== pmm2 Phosphomannomutase, Danio rerio [Q7ZTZ3] ==

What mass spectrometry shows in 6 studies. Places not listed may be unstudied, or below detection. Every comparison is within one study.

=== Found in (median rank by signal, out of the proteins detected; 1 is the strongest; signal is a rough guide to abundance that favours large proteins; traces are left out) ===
ventricle: rank 950 of 5000 (1 study)
liver: rank 1200 of 5200 (1 study)
atrium: rank 1200 of 5300 (1 study)
embryo: rank 2300 of 3800 (1 study)
PAC2 cells: rank 3000 of 6400 (1 study)
larval trunk: rank 2900 of 5700 (1 study)
sperm: rank 3000 of 4700 (1 study)